Title: MRP17 (Small ribosomal subunit protein bS6m) in Saccharomyces cerevisiae [P28778]

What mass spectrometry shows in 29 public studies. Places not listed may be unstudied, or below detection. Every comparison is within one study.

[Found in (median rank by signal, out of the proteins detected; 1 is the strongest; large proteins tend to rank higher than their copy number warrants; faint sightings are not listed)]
cultured cells  rank 2200 of 3900 (22 studies, middle half 1600 to 2500)

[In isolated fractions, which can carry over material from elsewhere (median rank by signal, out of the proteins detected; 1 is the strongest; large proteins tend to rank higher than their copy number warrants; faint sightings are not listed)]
cultured cells, mitochondria  rank 550 of 2700 (4 studies, 320 to 880)
cultured cells, 1,000 g pellet  rank 1100 of 3900 (1 study)
cultured cells, 3,000 g pellet  rank 1100 of 3900 (1 study)

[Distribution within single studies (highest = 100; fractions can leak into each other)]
fractions of cultured cells: 3,000 g pellet 100, 1,000 g pellet 84, 6,000 g pellet 33

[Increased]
oleate vs glucose as carbon source [whole cells of Saccharomyces cerevisiae strain BY4741]: 1.9× (n=4)

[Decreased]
nitrogen limitation (C/N 50) vs carbon limitation [Saccharomyces cerevisiae chemostat cultures at dilution rate 0.2 per hour]: 1.5× (n=2)
5 h vs 0 h in sporulation medium [diploid SK1 budding yeast cells]: 2.1× (n=3)
10 h vs 0 h in sporulation medium [diploid SK1 budding yeast cells]: 1.9× (n=3)
nocodazole mitotic arrest (90 min) vs early S-phase (30 min) after release from G1 [W303 Saccharomyces cerevisiae cells synchronized in G1 with alpha factor and released]: 1.4× (n=3)
prior heat shock vs no heat shock, 20 h glucose starvation [haploid Saccharomyces cerevisiae cells grown in SCD medium]: 1.7× (n=4)
prior heat shock vs no heat shock, 1 h glucose starvation with antimycin A [haploid Saccharomyces cerevisiae cells grown in SCD medium]: 1.5× (n=4)

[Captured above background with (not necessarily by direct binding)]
GFP-Mrp17 pull-down vs GFP alone [anti-GFP pull-downs from Saccharomyces cerevisiae cells expressing GFP, induced with galactose for 5 h]: 240× (n=4)
FLAG-tagged Jlp2 pull-down vs HA-tagged Jlp2 control [anti-FLAG pull-downs from Saccharomyces cerevisiae cells]: 10× (n=4)
Phb2-FLAG pull-down vs untagged wild-type control, LDS elution [anti-FLAG pull-downs from lysed mitochondria of Saccharomyces cerevisiae]: 4.4× (n=3)